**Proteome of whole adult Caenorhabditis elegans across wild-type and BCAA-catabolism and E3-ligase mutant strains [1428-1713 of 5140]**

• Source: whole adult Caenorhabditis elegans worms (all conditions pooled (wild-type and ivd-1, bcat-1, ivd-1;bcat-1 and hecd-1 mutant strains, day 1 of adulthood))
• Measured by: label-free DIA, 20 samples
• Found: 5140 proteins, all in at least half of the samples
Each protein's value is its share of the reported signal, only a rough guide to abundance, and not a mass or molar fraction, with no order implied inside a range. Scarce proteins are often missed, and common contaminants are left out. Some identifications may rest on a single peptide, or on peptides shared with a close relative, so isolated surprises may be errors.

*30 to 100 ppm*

| gene | protein name |
| --- | --- |
| 4D656 | Endoplasmic reticulum transmembrane protein |
| acl-1 | Putative 1-acyl-sn-glycerol-3-phosphate acyltransferase acl-1 |
| acox-1.1 | Acyl-coenzyme A oxidase acox-1.1 |
| acs-11 | Fatty Acid CoA Synthetase family |
| acs-19 | Acetyl-coenzyme A synthetase |
| acs-21 | Fatty Acid CoA Synthetase family |
| alg-1 | Protein argonaute |
| alh-7 | ALdehyde deHydrogenase |
| aly-2 | Ref/ALY RNA export adaptor family |
| ama-1 | DNA-directed RNA polymerase II subunit RPB1 |
| aos-1 | SUMO-activating enzyme subunit aos-1 |
| aps-2 | AdaPtin, Small chain (Clathrin associated complex) |
| aqp-2 | AQuaPorin or aquaglyceroporin related |
| argk-1 | ARGinine Kinase |
| arrd-25 | ARRestin Domain protein |
| arx-2 | Actin-related protein 2 |
| arx-3 | ARp2/3 compleX component |
| arx-4 | Probable actin-related protein 2/3 complex subunit 2 |
| arx-5 | Probable actin-related protein 2/3 complex subunit 3 |
| ash-2 | Set1/Ash2 histone methyltransferase complex subunit ash-2 |
| B0205.6 | cysteine desulfurase |
| bag-1 | BAG family molecular chaperone regulator 1 |
| bpl-1 | Biotin Protein Ligase |
| bub-3 | Mitotic checkpoint protein bub-3 |
| C01F1.6 | Ankyrin repeat domain-containing protein |
| C01H6.8 | Sensitive to high expression protein 9, mitochondrial |
| C02B10.4 | RRM domain-containing protein |
| C04H5.1 | Multifunctional methyltransferase subunit TRM112-like protein |
| C10C5.3 | Aminoacylase |
| C10G8.4 | TIL domain-containing protein |
| C11D2.7 | PUA domain-containing protein |
| C14F11.4 | AIP3 domain-containing protein |
| C18E9.4 | NADH dehydrogenase [ubiquinone] 1 beta subcomplex subunit 3 |
| C25A1.4 | RRM domain-containing protein |
| C39E9.8 | DUF19 domain-containing protein |
| C41G7.9 | TspO/MBR family protein |
| C43E11.9 | 60S ribosome subunit biogenesis protein NIP7 homolog |
| C53H9.3 | 30S ribosomal protein S18 |
| cah-3 | Putative carbonic anhydrase 3 |
| cat-4 | GTP cyclohydrolase 1 |
| cbl-1 | Cystathionine Beta Lyase |
| ccar-1 | CCAR1 homolog |
| cdd-1 | Cytidine deaminase |
| cdr-4 | CaDmium Responsive |
| cdr-6 | CaDmium Responsive |
| ced-10 | Ras-related protein ced-10 |
| CELE_D1054.8 | DeHydrogenases, Short chain |
| CELE_F07E5.5 | CCHC-type domain-containing protein |
| CELE_F09B9.4 | Uncharacterized protein |
| CELE_F13D11.3 | Protein-tyrosine-phosphatase |
| CELE_F13G3.10 | Nascent polypeptide-associated complex subunit alpha-like UBA domain-containing protein |
| CELE_F17E9.4 | TransThyretin-Related family domain |
| CELE_F20D1.3 | Protein Skeletor |
| CELE_F20D1.9 | Mitochondrial glutamate carrier 1 |
| CELE_F21H7.5 | Major sperm protein |
| CELE_F30F8.9 | Letm1 RBD domain-containing protein |
| CELE_F35D11.4 | CYTH domain-containing protein |
| CELE_F39H2.3 | Aminomethyltransferase folate-binding domain-containing protein |
| CELE_F42G8.10 | NADH dehydrogenase [ubiquinone] 1 beta subcomplex subunit 11, mitochondrial |
| CELE_F52B5.2 | Protein kinase domain-containing protein |
| CELE_F53C3.13 | Phosphatidic acid phosphatase type 2/haloperoxidase domain-containing protein |
| CELE_F54D7.2 | EthanolaminePhosphoTransferase 1 homolog |
| CELE_F54F7.3 | DUF19 domain-containing protein |
| CELE_F55A11.1 | EF-hand domain-containing protein |
| CELE_F57H12.6 | DUF148 domain-containing protein |
| CELE_K02D7.1 | Purine nucleoside phosphorylase |
| CELE_K07A1.10 | Large ribosomal subunit protein mL64 |
| CELE_K08D8.6 | CUB-like domain-containing protein |
| CELE_K11B4.1 | Ig-like domain-containing protein |
| CELE_K11H12.8 | Growth hormone-inducible transmembrane protein |
| CELE_M01G5.3 | Transmembrane protein 120 homolog |
| CELE_M142.5 | AD domain-containing protein |
| CELE_R08D7.4 | Complex 1 LYR protein domain-containing protein |
| CELE_R08E5.3 | Methyltransferase domain-containing protein |
| CELE_R09B3.2 | RRM domain-containing protein |
| CELE_R102.2 | DUF4440 domain-containing protein |
| CELE_R12E2.13 | MIR domain-containing protein |
| CELE_R186.3 | ADP-ribosylation factor-related protein 1 |
| CELE_T02D1.8 | DUF4440 domain-containing protein |
| CELE_T12B3.3 | GP-PDE domain-containing protein |
| CELE_T14B4.2 | 28S ribosomal protein S18c, mitochondrial |
| CELE_T21F4.1 | Uncharacterized protein |
| CELE_T24B8.3 | Prothymosin alpha |
| CELE_T24B8.5 | ShKT domain-containing protein |
| CELE_W01A11.1 | Epoxide hydrolase |
| CELE_W04C9.4 | Uncharacterized protein |
| CELE_W04G3.5 | Ribose-phosphate pyrophosphokinase N-terminal domain-containing protein |
| CELE_W05H9.1 | Lysosome-Related Organelle protein |
| CELE_W07E11.1 | glutamate synthase (NADH) |
| CELE_W08F4.3 | Sigma non-opioid intracellular receptor 1 |
| CELE_Y116A8C.27 | ATP synthase mitochondrial F1 complex assembly factor 2 |
| CELE_Y16B4A.2 | Carboxypeptidase |
| CELE_Y32F6A.5 | Retinoid-inducible serine carboxypeptidase |
| CELE_Y37A1B.5 | Methanethiol oxidase |
| CELE_Y38E10A.24 | Complex I-B12 |
| CELE_Y45F10B.13 | Chitin-binding type-2 domain-containing protein |
| CELE_Y54E10BR.4 | RNA-binding protein NOB1 |
| CELE_Y54F10AR.1 | Phosphatidylinositol transfer protein N-terminal domain-containing protein |
| CELE_Y54H5A.1 | Glutamate-rich WD repeat-containing protein 1 |
| CELE_Y62H9A.5 | Conserved secreted protein |
| CELE_Y66D12A.9 | Proteasome activator complex subunit 3 |
| CELE_Y69E1A.2 | Nematode Specific Peptide family |
| CELE_Y69E1A.5 | Phosphatidylethanolamine-binding protein |
| CELE_Y71G12B.10 | hydroxymethylglutaryl-CoA lyase |
| CELE_Y71G12B.6 | NAD(P)-binding domain-containing protein |
| CELE_Y73E7A.1 | Coiled-coil domain-containing protein |
| CELE_Y76B12C.3 | Selenoprotein F |
| CELE_ZK1320.13 | Purkinje cell protein 4-like protein 1 |
| CELE_ZK550.3 | Peptidase M3A/M3B catalytic domain-containing protein |
| cest-33 | Esterase cest-33 |
| clec-1 | C-type LECtin |
| clec-209 | C-type LECtin |
| clec-50 | C-type LECtin |
| clec-56 | C-type LECtin |
| col-139 | COLlagen |
| col-178 | COLlagen |
| col-179 | COLlagen |
| col-20 | COLlagen |
| col-73 | COLlagen |
| col-98 | COLlagen |
| comt-3 | Catechol-O-MethylTransferase family |
| cps-6 | Endonuclease G, mitochondrial |
| cul-1 | Cullin-1 |
| czw-1 | Centromere/kinetochore protein zw10 homolog |
| dao-3 | Dauer or Aging adult Overexpression |
| ddx-27 | DEAD boX helicase homolog |
| deps-1 | P-granule-associated protein deps-1 |
| dhod-1 | Dihydroorotate dehydrogenase (quinone), mitochondrial |
| dhs-24 | DeHydrogenases, Short chain |
| dig-1 | Mesocentin |
| dnc-2 | Probable dynactin subunit 2 |
| dnj-21 | Mitochondrial import inner membrane translocase subunit TIM14 |
| dnj-29 | DNaJ domain (Prokaryotic heat shock protein) |
| dnj-7 | DNaJ domain (Prokaryotic heat shock protein) |
| dod-19 | Downstream Of DAF-16 (Regulated by DAF-16) |
| dpy-30 | Dosage compensation protein dpy-30 |
| drp-1 | Dynamin-1-like protein drp-1 |
| ech-2 | Enoyl-CoA Hydratase |
| ech-7 | Enoyl-CoA Hydratase |
| emb-4 | Intron-binding protein aquarius |
| exl-1 | Chloride intracellular channel exl-1 |
| F07F6.4 | Uncharacterized protein F07F6.4 |
| F09G8.7 | Uncharacterized protein F09G8.7 |
| F42A8.1 | Uncharacterized protein F42A8.1 |
| F44E2.8 | Uncharacterized protein F44E2.8 |
| F45G2.8 | Mitochondrial import inner membrane translocase subunit tim-16 |
| fard-1 | Fatty acyl-CoA reductase |
| fkb-4 | Peptidylprolyl isomerase |
| gck-3 | Germinal center kinase 3 |
| gei-15 | GEX Interacting protein |
| glh-4 | ATP-dependent RNA helicase glh-4 |
| glrx-21 | Glutaredoxin domain-containing protein |
| glrx-22 | Glutaredoxin domain-containing protein |
| glt-1 | Excitatory amino acid transporter |
| goa-1 | Guanine nucleotide-binding protein G(o) subunit alpha |
| gpdh-3 | Probable glycerol-3-phosphate dehydrogenase, mitochondrial |
| gsnl-1 | Gelsolin-like protein 1 |
| gsp-1 | Serine/threonine-protein phosphatase PP1-alpha |
| gst-39 | Glutathione S-Transferase |
| gut-2 | U6 snRNA-associated Sm-like protein LSm2 |
| hil-4 | Histone H1.4 |
| him-1 | Structural maintenance of chromosomes protein 1 |
| hrde-1 | Argonaute protein hrde-1 |
| idhg-2 | Isocitrate dehydrogenase |
| ife-2 | Eukaryotic translation initiation factor 4E-2 |
| ile-2 | Intracellular LEctin |
| immp-2 | Inner Mitochondrial Membrane Protease |
| istr-1 | Increased Sodium Tolerance Related |
| K02F3.2 | Probable calcium-binding mitochondrial carrier K02F3.2 |
| K11H12.1 | Putative bolA-like protein K11H12.1 |
| K12H4.3 | Ribosome biogenesis protein BRX1 homolog |
| lon-8 | Protein lon-8 |
| lpd-6 | LiPid Depleted |
| lpd-7 | Pescadillo homolog |
| lpd-9 | LiPid Depleted |
| lpl-1 | LiPoate Ligase |
| lron-7 | ELRR (Extracellular Leucine-Rich Repeat) ONly |
| lsm-8 | LSM Sm-like protein |
| lys-4 | LYSozyme |
| lys-7 | Lysozyme-like protein 7 |
| lys-8 | LYSozyme |
| maph-1.2 | Microtubule-Associated Protein Homolog |
| marb-1 | Mitochondrial Associated RiBonuclease homolog |
| math-33 | Ubiquitin carboxyl-terminal hydrolase 7 |
| mca-2 | Calcium-transporting ATPase |
| mcm-4 | DNA replication licensing factor mcm-4 |
| mct-4 | MonoCarboxylate Transporter family |
| mlt-11 | Papilin |
| moag-4 | Modifier of protein aggregation 4 |
| mpst-1 | Putative thiosulfate sulfurtransferase mpst-1 |
| mrpl-15 | Mitochondrial Ribosomal Protein, Large |
| mrps-10 | Small ribosomal subunit protein uS10m |
| mrps-18C | Large ribosomal subunit protein uL3m |
| mrps-22 | Mitochondrial Ribosomal Protein, Small |
| mrps-35 | Mitochondrial Ribosomal Protein, Small |
| mtss-1 | Single-stranded DNA-binding protein, mitochondrial |
| mvk-1 | MeValonate Kinase |
| ndub-2 | Probable NADH dehydrogenase [ubiquinone] 1 beta subcomplex subunit 2, mitochondrial |
| nduo-5 | NADH-ubiquinone oxidoreductase chain 5 |
| ndus-8 | Probable NADH dehydrogenase [ubiquinone] iron-sulfur protein 8, mitochondrial |
| ndx-4 | Bis(5'-nucleosyl)-tetraphosphatase [asymmetrical] |
| nep-22 | NEPrilysin metallopeptidase family |
| nono-1 | NONO (Conserved nuclear protein, aka PSF) homolog |
| npp-20 | Protein SEC13 homolog |
| npp-21 | Nuclear Pore complex Protein |
| npp-7 | Nuclear Pore complex Protein |
| nrf-5 | Nose resistant to fluoxetine protein 5 |
| nubp-1 | Cytosolic Fe-S cluster assembly factor NUBP1 homolog |
| nxf-1 | Nuclear RNA export factor 1 |
| osm-11 | Notch ligand osm-11 |
| paic-1 | Probable multifunctional protein ADE2 |
| pcn-1 | Proliferating cell nuclear antigen |
| pept-1 | Peptide transporter family 1 |
| pfkb-1.1 | 6-phosphofructo-2-kinase domain-containing protein |
| phy-2 | Prolyl 4-hydroxylase subunit alpha-2 |
| pph-4.1 | Serine/threonine-protein phosphatase 4 catalytic subunit 1 |
| pqn-52 | Prion-like-(Q/N-rich)-domain-bearing protein |
| praf-3 | PRA1 family protein |
| pyk-2 | Pyruvate kinase |
| R12E2.11 | Orotate phosphoribosyltransferase |
| rae-1 | mRNA export factor rae-1 |
| raga-1 | RAs-related GTP-binding protein A |
| ran-2 | Ran GTPase-activating protein 2 |
| rbg-2 | Rab3 GTPase-activating protein regulatory subunit |
| rde-12 | DEAD-box ATP-dependent RNA helicase rde-12 |
| rgr-1 | Mediator of RNA polymerase II transcription subunit 14 |
| rnp-4 | RNA-binding protein rnp-4 |
| rpa-1 | Probable replication factor A 73 kDa subunit |
| rpa-2 | Replication Protein A homolog |
| rpb-5 | DNA-directed RNA polymerases I, II, and III subunit RPABC1 |
| rpb-8 | Probable DNA-directed RNA polymerases I, II, and III subunit RPABC3 |
| rsl-24D1 | Probable ribosome biogenesis protein RLP24 |
| rsp-4 | Probable splicing factor, arginine/serine-rich 4 |
| rsp-5 | Probable splicing factor, arginine/serine-rich 5 |
| sbds-1 | Ribosome maturation protein SBDS |
| sdha-2 | Succinate dehydrogenase [ubiquinone] flavoprotein subunit, mitochondrial |
| sfxn-1.5 | Sideroflexin |
| skr-2 | Skp1-related protein |
| snap-1 | SNAP (Soluble NSF Attachment Protein) homolog |
| snr-7 | Probable small nuclear ribonucleoprotein G |
| szy-2 | Suppressor of ZYg-1 |
| taco-1 | Translational Activator of Cytochrome c Oxidase |
| tag-123 | Transmembrane 9 superfamily member |
| tag-151 | Pre-rRNA-processing protein TSR1 homolog |
| tdo-2 | Tryptophan 2,3-dioxygenase |
| tin-44 | Probable mitochondrial import inner membrane translocase subunit tin-44 |
| tni-1 | Troponin I 1 |
| tni-3 | Troponin I 3 |
| tnt-4 | TropoNin T |
| tofu-6 | Embryonic developmental protein tofu-6 |
| tomm-22 | Mitochondrial import receptor subunit TOM22 homolog |
| tomm-40 | Mitochondrial import receptor subunit TOM40 homolog |
| tra-3 | Calpain-5 |
| tram-1 | Translocating chain-associated membrane protein |
| tsfm-1 | Elongation factor Ts, mitochondrial |
| ttll-12 | Tubulin--tyrosine ligase-like protein 12 |
| ttr-17 | TransThyretin-Related family domain |
| ttr-36 | TransThyretin-Related family domain |
| ttr-41 | TransThyretin-Related family domain |
| ttr-48 | TransThyretin-Related family domain |
| txdc-9 | Thioredoxin domain-containing protein 9 |
| txl-1 | ThioredoXin-Like |
| uaf-1 | Splicing factor U2AF 65 kDa subunit |
| ubc-7 | Probable ubiquitin-conjugating enzyme E2 7 |
| ubr-5 | UBR E3 ubiquitin ligase homolog |
| ufd-1 | Ubiquitin fusion degradation protein 1 homolog |
| ufd-3 | Ubiquitin fusion degradation protein 3 homolog |
| ugt-29 | UDP-GlucuronosylTransferase |
| ugt-58 | Putative UDP-glucuronosyltransferase ugt-58 |
| unc-132 | NadR/Ttd14 AAA domain-containing protein |
| unc-44 | AO66 ankyrin |
| unc-45 | UNC-45 |
| unc-97 | LIM domain-containing protein unc-97 |
| urm-1 | Ubiquitin-related modifier 1 homolog |
| vem-1 | Protein vem-1 |
| vps-2 | Related to yeast Vacuolar Protein Sorting factor |
| vps-4 | Related to yeast Vacuolar Protein Sorting factor |
| W03F9.1 | Zinc finger protein ZPR1 homolog |
| wago-4 | Argonaute protein wago-4 |
| Y53F4B.39 | Beta-lactamase-like protein 2 homolog |
| Y54E10A.10 | Ribosome production factor 2 homolog |
| zbp-1 | Zipcode Binding Protein homolog |
| ZK1073.1 | Uncharacterized protein ZK1073.1 |
| ZK512.2 | Probable ATP-dependent RNA helicase DDX55 homolog |
| ZK512.4 | Signal recognition particle 9 kDa protein |
| zyg-9 | Zygote defective protein 9 |